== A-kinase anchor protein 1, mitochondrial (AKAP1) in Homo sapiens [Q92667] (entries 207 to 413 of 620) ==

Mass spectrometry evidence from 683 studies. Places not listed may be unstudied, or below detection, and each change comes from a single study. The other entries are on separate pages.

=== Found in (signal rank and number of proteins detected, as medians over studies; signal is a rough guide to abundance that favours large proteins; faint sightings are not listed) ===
* HMC3 cells: no. 3100 of 8100 (2 studies, 2700 to 3500)
* trophectoderm-like cells: no. 3200 of 8600 (1 study)
* MD55A3 cells: no. 3000 of 7700 (1 study)
* OMM2.3 cells: no. 2000 of 3300 (1 study)
* iPSC-derived cardiomyocytes: no. 3200 of 8500 (2 studies, 2900 to 3500)
* AMO-1 cells: no. 1800 of 2600 (1 study)
* pancreatic duct-like organoids: no. 2400 of 5000 (2 studies, 670 to 4200)
* HCCLM3 cells: no. 2600 of 5800 (1 study)
* keratinocytes: no. 2300 of 4300 (1 study)
* KM12C cells: no. 2900 of 6800 (1 study)
* OVCAR-3 cells: no. 3200 of 8700 (2 studies, 2900 to 3500)
* MDA-MB-468 cells: no. 2900 of 6700 (3 studies, 2600 to 3500)
* right atrial appendage: no. 2200 of 3900 (1 study)
* THP-1 cells (Homo sapiens with Semliki Forest virus): no. 2500 of 4900 (1 study)
* trophoblast stem cells: no. 2300 of 4400 (1 study)
* neural stem cells: no. 3200 of 8400 (2 studies, 2900 to 3600)
* iPS cells: no. 3000 of 7100 (2 studies, 2400 to 3600)
* HEL cells: no. 2600 of 5500 (1 study)
* hepatocyte spheroids: no. 2200 of 3700 (1 study)
* U2OS cells: no. 3100 of 7500 (8 studies, middle half 2600 to 4500)
* EBC-1 cells: no. 3000 of 7100 (1 study)
* SH-SY5Y cells: no. 3200 of 8000 (10 studies, middle half 2500 to 3800)
* A549 cells (Homo sapiens with Influenza A virus): no. 3000 of 7100 (4 studies, 1400 to 3300)
* breast tumor: no. 2500 of 4700 (4 studies, 1200 to 3100)
* CD4+ T cells: no. 3200 of 7700 (1 study)
* SaOS-2 cells: no. 3000 of 7000 (1 study)
* pancreatic neuroendocrine neoplasm: no. 3000 of 7000 (1 study)
* HepAD38 cells: no. 2400 of 4400 (1 study)
* bone marrow plasma cells: no. 2800 of 5900 (1 study)
* pluripotent stem cells: no. 2700 of 5600 (1 study)
* K562 cells: no. 2900 of 6200 (20 studies, middle half 2400 to 3300)
* SW480 cells: no. 3100 of 7400 (6 studies, 2200 to 3600)
* BeWo b30 cells: no. 2300 of 4000 (1 study)
* Jurkat cells: no. 3200 of 7500 (7 studies, 1700 to 5100)
* MOLT-4 cells: no. 2700 of 5600 (2 studies, 2400 to 3000)
* MCF10A cells: no. 3100 of 7200 (5 studies, 2300 to 3600)
* MOLM-13 cells: no. 2800 of 5800 (3 studies, 2500 to 4300)
* Calu-3 cells (Homo sapiens with Severe acute respiratory syndrome coronavirus 2): no. 3200 of 7400 (3 studies, 2800 to 4700)
* mesenchymal stem cells: no. 2900 of 6300 (1 study)
* prefrontal cortex: no. 3400 of 8500 (1 study)
* SW620 cells: no. 3100 of 6800 (3 studies, 2900 to 3400)
* SKOV3-IP1 cells: no. 3000 of 6300 (1 study)
* sperm: no. 3000 of 6300 (2 studies, 2700 to 3300)
* ARPE-19 cells: no. 3400 of 8300 (1 study)
* OE33 cells: no. 2600 of 4600 (2 studies, 2500 to 2600)
* H4 cells: no. 2700 of 5100 (1 study)
* bronchial epithelial cells: no. 2300 of 3700 (1 study)
* EA.hy926 cells: no. 3400 of 7900 (2 studies, 3300 to 3500)
* entorhinal cortex: no. 2600 of 4800 (1 study)
* liver spheroids: no. 2900 of 5900 (1 study)
* fibroblasts (Homo sapiens with human cytomegalovirus): no. 3100 of 6600 (1 study)
* A375 cells: no. 3100 of 6400 (8 studies, middle half 2900 to 3500)
* TEX cells: no. 3200 of 6800 (1 study)
* iPSC-derived neuronal cells: no. 3400 of 7600 (1 study)
* ME-1 cells: no. 2900 of 5800 (1 study)
* OECM-1 cells: no. 3200 of 6700 (1 study)
* synovial membrane: no. 3200 of 7000 (1 study)
* LPS141 cells: no. 3200 of 6600 (1 study)
* tumor-associated macrophages: no. 2700 of 4700 (2 studies, 840 to 4500)
* NCI-H1568 cells: no. 3300 of 7200 (1 study)
* neuroblastoma cells: no. 2400 of 3800 (1 study)
* induced neurons: no. 3500 of 7600 (3 studies, 1200 to 4200)
* MM.1S cells: no. 3300 of 6900 (4 studies, 2500 to 4900)
* skin fibroblasts: no. 2500 of 4100 (1 study)
* A375R cells: no. 3000 of 5600 (1 study)
* U-87 MG cells: no. 3500 of 7900 (2 studies, 2900 to 4200)
* neural progenitor cells: no. 3500 of 7500 (2 studies, 3000 to 3900)
* kidney cortex: no. 3100 of 6200 (1 study)
* Capan-2 cells: no. 2800 of 4900 (1 study)
* H4 neuroglioma cells: no. 2400 of 3500 (1 study)
* A-498 cells: no. 3500 of 7400 (1 study)
* kidney tubular epithelial cells: no. 3900 of 9200 (1 study)
* QBI-293 cells: no. 3400 of 7000 (1 study)
* osteoblasts: no. 3400 of 7100 (1 study)
* U251 cells: no. 3300 of 6600 (2 studies, 3000 to 3700)
* LP-1 cells: no. 3700 of 8100 (1 study)
* tumor pericytes: no. 3100 of 5600 (1 study)
* LM3 cells: no. 3000 of 5300 (1 study)
* colorectal cancer organoids: no. 3300 of 6300 (2 studies, 2200 to 4400)
* HEK293A cells: no. 2700 of 4400 (1 study)
* KMS-34 cells: no. 2800 of 4700 (1 study)
* GAMG cells: no. 3500 of 7000 (2 studies, 2900 to 4000)
* monocyte-derived macrophages: no. 3300 of 6300 (2 studies, 3100 to 3500)
* DLD-1 cells: no. 3700 of 7800 (4 studies, 2700 to 4300)
* lung tumor: no. 3400 of 6800 (2 studies, 3100 to 3700)
* SET-2 cells: no. 3200 of 5900 (1 study)
* bone marrow mesenchymal stem cells: no. 3500 of 7100 (1 study)
* intestinal epithelial cell monolayers: no. 3100 of 5500 (1 study)
* Panc-1 cells: no. 3400 of 6600 (5 studies, 1800 to 4000)
* stem cell-derived cardiomyocyte aggregates: no. 2600 of 4000 (1 study)
* BLM cells: no. 3700 of 7700 (1 study)
* MNT-1 cells: no. 3200 of 5800 (2 studies, 1800 to 4600)
* THP-1 macrophages (Homo sapiens with Vaccinia virus): no. 3600 of 7200 (1 study)
* HCT116 cells: no. 3500 of 6700 (16 studies, middle half 2800 to 3900)
* HFFF2 cells (Homo sapiens with Human betaherpesvirus 5): no. 3500 of 6800 (1 study)
* SK-MEL-2 cells: no. 3400 of 6600 (1 study)
* MV4-11 cells: no. 3500 of 6700 (4 studies, 1600 to 4600)
* THP-1 macrophages: no. 3200 of 5500 (4 studies, 2600 to 3500)
* prostate cancer organoids: no. 3700 of 7100 (1 study)
* BT-549 cells: no. 3800 of 7500 (1 study)
* SK-MEL-239 cells: no. 3000 of 4700 (1 study)
* cerebral organoids: no. 3200 of 5400 (3 studies, 3000 to 4300)
* ovarian tumor: no. 4000 of 8100 (2 studies, 3400 to 4600)
* Calu-3 cells: no. 3800 of 7400 (2 studies, 2900 to 4700)
* BT-474 cells: no. 3500 of 6100 (3 studies, 2800 to 3700)
* MEG-01 cells: no. 3800 of 7300 (2 studies, 3100 to 4500)
* NCI-H1975 cells: no. 4000 of 7900 (1 study)
* WaGa cells (Homo sapiens with Merkel cell polyomavirus): no. 2900 of 4200 (1 study)
* cervical squamous cell carcinoma cells: no. 3500 of 6300 (1 study)
* fibroblasts (Homo sapiens with Human betaherpesvirus 5): no. 3700 of 6900 (1 study)
* skin tumor: no. 3600 of 6500 (1 study)
* colon: no. 3000 of 4400 (3 studies, 2200 to 3000)
* pancreas: no. 3600 of 6200 (1 study)
* A549-ACE2 cells (Homo sapiens with Severe acute respiratory syndrome-related coronavirus): no. 3400 of 5700 (1 study)
* testis: no. 3400 of 5700 (1 study)
* embryoid bodies: no. 3800 of 7200 (1 study)
* lung adenocarcinoma cells: no. 3800 of 7100 (2 studies)
* T-ALL cells: no. 3900 of 7500 (1 study)
* HPAF-II cells: no. 3200 of 4900 (1 study)
* TIG-3 cells: no. 3700 of 6700 (1 study)
* SK-MEL-147 cells: no. 4100 of 8000 (1 study)
* iPSC-derived neurons: no. 4000 of 7500 (4 studies, 2500 to 4400)
* iPSC-derived astrocytes (Homo sapiens with JC polyomavirus): no. 4100 of 7600 (1 study)
* COR-L24 cells: no. 4300 of 8500 (1 study)
* LM2 cells: no. 4100 of 7400 (1 study)
* IGROV1 cells: no. 3400 of 5200 (1 study)
* bile duct: no. 3200 of 4600 (1 study)
* PEO1 cells: no. 3800 of 6300 (1 study)
* white matter: no. 3900 of 6900 (1 study)
* T47D cells: no. 3600 of 5600 (3 studies, 2100 to 3700)
* SCaBER cells: no. 3500 of 5400 (1 study)
* jejunal enterocytes: no. 3800 of 6200 (1 study)
* kidney: no. 3900 of 6400 (1 study)
* DU145 cells: no. 3800 of 6200 (2 studies, 3700 to 4000)
* OPM-2 cells: no. 4400 of 8100 (1 study)
* stem cell-derived cerebral organoids: no. 3600 of 5600 (1 study)
* OV81.2 cells: no. 4200 of 7200 (1 study)
* cancer-associated fibroblasts: no. 3900 of 6400 (1 study)
* luminal progenitor cells: no. 3800 of 5800 (1 study)
* medulloblastoma tumor: no. 4500 of 8300 (1 study)
* glioma stem cells: no. 4600 of 8500 (2 studies, 3900 to 5300)
* iPSC-derived neural cells: no. 4600 of 8300 (1 study)
* iPSC-derived cardiac cells: no. 4200 of 6800 (1 study)
* intestinal organoid monolayers (Homo sapiens with microbial community): no. 4000 of 6300 (1 study)
* cerebral cortex: no. 4000 of 6200 (2 studies, 3500 to 4400)
* jejunal mucosa: no. 4100 of 6400 (1 study)
* breast: no. 3900 of 5900 (1 study)
* MelJuSo cells: no. 4200 of 6700 (1 study)
* jejunal enteroids: no. 4200 of 6700 (1 study)
* CD34+ hematopoietic stem/progenitor cells: no. 4300 of 7000 (1 study)
* foreskin fibroblasts: no. 4400 of 7200 (1 study)
* MDA-MB-231-LM2 cells: no. 3900 of 5600 (1 study)
* fibroblasts: no. 4400 of 7200 (2 studies, 4200 to 4700)
* AML cells: no. 4200 of 6300 (2 studies)
* cardiac organoids: no. 4300 of 6600 (1 study)
* proximal tubular epithelial cells: no. 4200 of 6400 (1 study)
* organotypic epidermis: no. 4300 of 6700 (1 study)
* hTERT RPE-1 cells: no. 4500 of 7100 (1 study)
* medulloblastoma: no. 4700 of 7700 (2 studies, 4400 to 4900)
* aortic endothelial cells: no. 5000 of 8600 (1 study)
* hippocampal graft (Homo sapiens with Mus musculus): no. 4800 of 7600 (1 study)
* kidney endothelial cells: no. 5000 of 8500 (1 study)
* CD8+ CAR-T cells: no. 4400 of 6400 (1 study)
* brain endothelial cells: no. 5100 of 8500 (1 study)
* articular chondrocytes: no. 4700 of 7200 (1 study)
* lung endothelial cells: no. 5100 of 8500 (1 study)
* skin organoid epidermis: no. 4800 of 7100 (1 study)
* microglia: no. 4900 of 7200 (1 study)
* placenta barrier model: no. 4800 of 7000 (1 study)
* leukemic stem/progenitor cells: no. 5100 of 7800 (1 study)
* valve interstitial cells: no. 5100 of 7600 (1 study)
* iPSC-derived dopaminergic neurons: no. 5500 of 8800 (1 study)
* cardiac endothelial cells: no. 5400 of 8400 (1 study)
* HUVEC: no. 5500 of 8500 (3 studies, 4200 to 5800)
* liver endothelial cells: no. 5600 of 8400 (1 study)
* mobilized peripheral blood CD34+ cells: no. 5700 of 8300 (1 study)
* blood outgrowth endothelial cells: no. 5800 of 8300 (1 study)

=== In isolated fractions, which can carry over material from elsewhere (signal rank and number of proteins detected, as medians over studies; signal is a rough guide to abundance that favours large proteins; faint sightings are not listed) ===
* SH-SY5Y cells, mitochondria: no. 390 of 3000 (1 study)
* hippocampus, lysis buffer extract: no. 520 of 4300 (1 study)
* HEK293 cells, mitochondria: no. 470 of 3100 (6 studies, 370 to 1200)
* Kelly cells, plasma membrane: no. 730 of 3400 (1 study)
* HEK293T cells, mitochondria: no. 660 of 2800 (2 studies, 550 to 780)
* HEK293T cells, REEP5-positive ER membrane vesicles: no. 800 of 3700 (1 study)
* SHEP21N cells, membranes: no. 820 of 3200 (1 study)
* PC-3 cells, membranes: no. 1000 of 4600 (1 study)
* Caco-2 cells, membranes: no. 790 of 2600 (1 study)
* HAP1 cells, mitochondria: no. 810 of 2700 (1 study)
* HEK293 cells, nucleoplasm: no. 1000 of 3400 (1 study)
* neuroblastoma xenograft, plasma membrane: no. 1200 of 4500 (1 study)
* IMR-5 cells, plasma membrane: no. 1300 of 4500 (1 study)
* Huh7 cells, cytoplasm: no. 1600 of 5700 (1 study)
* HEK293T cells, microsomes: no. 1800 of 6400 (1 study)
* angular gyrus, sarkosyl-insoluble fraction: no. 2200 of 7500 (1 study)

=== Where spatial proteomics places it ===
* mitochondrion: NCI-H1568 cells, NCI-H1975 cells, NCI-H2009 cells, NCI-H727 cells, Flp-In 293 cells, HEK293 cells, SGBS adipocytes, THP-1 cells, iNeurons

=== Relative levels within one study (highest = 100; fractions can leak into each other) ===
* MCF7 cells 100, HCC38 cells 58, HCC1143 cells 55, CAL-51 cells 50, down to HCC1419 cells 35
* HCC1599 cells 100, HCC2157 cells 74, MDA-MB-231 cells 56, HCC1937 cells 56, down to MDA-MB-453 cells 37
* hepatocytes 100, liver sinusoidal endothelial cells 2, Kupffer cells 1
* induced pluripotent stem cells 100, embryoid bodies 41, foreskin fibroblasts 34
* RKO cells 100, HT-29 cells 73, induced pluripotent stem cells 54
* embryonic stem cells 100, embryoid bodies 58, foreskin fibroblasts 53
* THP-1 cells 100, RS4;11 cells 91, UT-7 cells 87, PLB-985 cells 85, down to SET-2 cells 38
* SK-MEL-1 cells 100, SH-4 cells 83, A375 cells 61, SK-MEL-3 cells 57, down to RPMI-7951 cells 25
* KYSE-270 cells 100, TT cells 86, SU.86.86 cells 66, COR-L24 cells 23
* Caco-2 cells membranes 100, SK-BR-3 cells membranes 20, PNT2 cells membranes 19
* HEK293T cells 100, Jurkat cells 47, CAL-33 cells 44, SK-N-AS cells 40
* HEK293T cells 100, HCT116 cells 42, U2OS cells 35, RPE1 cells 30
* HepG2 cells 100, Huh7 cells 68, HuH-1 cells 62, HuH-6 cells 48, down to SNU-182 cells 10